PS 36:2

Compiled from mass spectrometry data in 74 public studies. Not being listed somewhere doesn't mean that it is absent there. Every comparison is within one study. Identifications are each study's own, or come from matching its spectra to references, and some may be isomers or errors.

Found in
  liver (Mus musculus) [8 studies]
  blood plasma (Homo sapiens) [5 studies]
  blood plasma (Mus musculus) [5 studies]
  head (Drosophila melanogaster) [3 studies]
  sciatic nerve (Mus musculus) [3 studies]
  ear skin (Mus musculus) [2 studies]
  skeletal muscle (Mus musculus) [2 studies]
  kidney (Mus musculus) [2 studies]
  retina (Mus musculus) [2 studies]
  heart (Mus musculus) [2 studies]
  blood plasma (Rattus norvegicus) [2 studies]
  cultured cells (Trypanosoma brucei brucei) [2 studies]
  eggs (Aedes albopictus) [1 study]
  leaf (Arabidopsis thaliana) [1 study]
  root (Arabidopsis thaliana) [1 study]
  HEK293 cells (Homo sapiens) [1 study]
  MDA-MB-468 cells (Homo sapiens) [1 study]
  SKOV3IP1 cells (Homo sapiens) [1 study]
  white adipose tissue (Homo sapiens) [1 study]
  Huh7 cells (Homo sapiens) [1 study]
  Huh-7 Lok cells (Homo sapiens) [1 study]
  subcutaneous adipose tissue (Homo sapiens) [1 study]
  GSC 8-11 cells (Homo sapiens) [1 study]
  pancreatic cyst fluid (Homo sapiens) [1 study]
  skeletal muscle (Homo sapiens) [1 study]
  muscle (Homo sapiens) [1 study]
  liver (Homo sapiens) [1 study]
  BT-549 cells (Homo sapiens) [1 study]
  cerebrospinal fluid (Homo sapiens) [1 study]
  esophagus (Homo sapiens) [1 study]
  prostate (Homo sapiens) [1 study]
  hepatocytes (Homo sapiens) [1 study]
  HCT116 cells (Homo sapiens) [1 study]
  brain organoids (Homo sapiens) [1 study]
  adipose stem cells (Homo sapiens) [1 study]
  HEK293T cells (Homo sapiens) [1 study]
  thyroid (Homo sapiens) [1 study]
  MIA PaCa-2 cells (Homo sapiens) [1 study]
  frontal cortex (Homo sapiens) [1 study]
  RCC4 cells (Homo sapiens) [1 study]
  HT-1080 cells (Homo sapiens) [1 study]
  glioblastoma stem cells (Homo sapiens) [1 study]
  C2C12 cells (Mus musculus) [1 study]
  brown adipose tissue (Mus musculus) [1 study]
  small intestine (Mus musculus) [1 study]
  testis (Mus musculus) [1 study]
  white adipose tissue (Mus musculus) [1 study]
  dorsal root ganglion (Mus musculus) [1 study]
  cecal contents (Mus musculus) [1 study]
  epididymal adipose tissue (Mus musculus) [1 study]
  cerebral cortex (Mus musculus) [1 study]
  RAW264.7 cells (Mus musculus) [1 study]
  entorhinal cortex (Mus musculus) [1 study]
  primary visual cortex (Mus musculus) [1 study]
  cortical neurons (Mus musculus) [1 study]
  brain (Mus musculus) [1 study]
  spinal cord (Mus musculus) [1 study]
  blood serum (Mus musculus) [1 study]
  lung (Mus musculus) [1 study]
  heart ventricle (Mus musculus) [1 study]
  embryonic cerebral cortex (Mus musculus) [1 study]
  CD4+ T cells (Mus musculus) [1 study]
  distal colon (Rattus norvegicus) [1 study]
  colon (Rattus norvegicus) [1 study]
  intestinal neoplasm (Rattus norvegicus) [1 study]
  blood serum (Rattus norvegicus) [1 study]
  hippocampus (Rattus norvegicus) [1 study]
  gastrocnemius muscle (Rattus norvegicus) [1 study]
  kidney (Rattus norvegicus) [1 study]
  lung (Rattus norvegicus) [1 study]
  liver (Rattus norvegicus) [1 study]

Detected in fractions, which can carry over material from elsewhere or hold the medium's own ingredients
  corpus luteum, lipid droplets (Bos taurus) [1 study]
  skeletal muscle, mitochondria (Homo sapiens) [1 study]
  frontal cortex, extracellular vesicles (Homo sapiens) [1 study]
  RAW264.7 cells, dense microsomes (Mus musculus) [1 study]
  RAW264.7 cells, mitochondria (Mus musculus) [1 study]
  RAW264.7 cells, nucleus (Mus musculus) [1 study]
  RAW264.7 cells, plasma membrane (Mus musculus) [1 study]
  endothelial cells, extracellular vesicles (Mus musculus) [1 study]
  kidney cortex, mitochondria (Rattus norvegicus) [1 study]

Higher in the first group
  blood plasma of male C57BL/6 mice | diet reversal to 10% fat vs continued high-fat diet, at 24 weeks | 1.6× (n=8)
  blood plasma of adult male FVB/NJ mice | streptozotocin-induced diabetes (16 weeks) vs non-diabetic vehicle | 1.6× (n=6)
  colon of rats | fish oil vs control | 1.9× (n=3)
  colon of rats | fish oil vs no fish oil, both with AOM | 1.9× (n=3)
  distal colon of rats | fish oil vs no fish oil, without tumor | 1.6× (n=3)
  left ventricle heart tissue of mice | infarct region 24 h after ischemia/reperfusion vs sham control | 2.1× (n=6)
  left ventricle heart tissue of mice | infarct region 3 days after ischemia/reperfusion vs sham control | 1.6× (n=6)
  left ventricle heart tissue of mice | infarct region 7 days after ischemia/reperfusion vs sham control | 3× (n=6)
  heart of 75-day-old mice | CHCHD10 S55L mutant vs wild type, both on control diet | 2.4× (n=8)
  ventricles of 26-week-old female mice | dilated cardiomyopathy vs non-transgenic, both on standard chow | 1.5× (n=8)
  ventricles of 26-week-old male mice | dilated cardiomyopathy vs non-transgenic, both on standard chow | 1.7× (n=7)
  liver biopsies from human patients | cirrhosis vs normal liver | 1.5× (n=20)
  skeletal muscle of 8-10 week old male C57BL/6J mice | Fads2 knockout vs wild type | 2× (n=3)
  left supraspinatus muscle of rats | 10 days after rotator cuff tear vs before tear | 2× (n=5)
  left supraspinatus muscle of rats | 30 days after rotator cuff tear vs before tear | 2.2× (n=5)
  left supraspinatus muscle of rats | 60 days after rotator cuff tear vs before tear | 1.9× (n=5)
  testis of 8-10 week old male C57BL/6J mice | Fads2 knockout vs wild type | 6.4× (n=3)

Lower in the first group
  cecal contents of C57BL/6J mice | high-fat diet (placebo water) vs chow diet | 3× (n=3)
  dorsal root ganglia of male C57BL/6 mice | high-fat diet vs control diet, at 24 weeks | 1.7× (n=10)
  esophageal biopsy tissue from patients | esophageal adenocarcinoma vs healthy normal esophagus | 1.9× (n=10)
  human HCT 116 colon carcinoma cells | outer layer of 3D spheroid vs 2D monolayer | 1.7× (n=4)
  thioglycollate-elicited peritoneal macrophages of male mice | high cholesterol/high fat diet vs normal diet, both wild type | 1.6× (n=9)
  spinal cord of Plp1-iCKO-Myrf mice | Cre-positive (Myrf loss) vs Cre-negative, 12 weeks after tamoxifen | 1.7× (n=5)
  spinal cord of Plp1-iCKO-Myrf mice | Cre-positive (Myrf loss) vs Cre-negative, 18 weeks after tamoxifen | 2× (n=8)
  white adipose tissue of adult male F344 rats | 8 weeks of endurance training vs sedentary control | 1.6× (n=5)